**ynaI (Low conductance mechanosensitive channel YnaI) in Escherichia coli**

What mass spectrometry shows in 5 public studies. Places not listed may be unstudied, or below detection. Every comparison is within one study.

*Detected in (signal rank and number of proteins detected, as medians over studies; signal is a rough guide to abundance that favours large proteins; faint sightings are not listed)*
  cultured cells: rank 1300 of 2200 (3 studies, 1100 to 1800)

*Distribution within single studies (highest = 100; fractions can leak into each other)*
  fractions of cultured cells: membrane vesicles, gradient fraction 4 100, membrane vesicles, gradient fraction 3 85, membrane vesicles, gradient fraction 5 78, membrane vesicles, gradient fraction 2 67, down to membrane vesicles, gradient fraction 8 27

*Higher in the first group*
  sdsR deletion vs wild type — Escherichia coli K-12 MG1655 cells grown in Gutnick minimal medium and nitrogen-starved for 24 h — 1.3× (n=3)

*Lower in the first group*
  tolC ybjP double deletion vs wild type, exponential phase — Escherichia coli BW25113 cells grown in Mueller Hinton broth, exponential phase — 1.5× (n=3)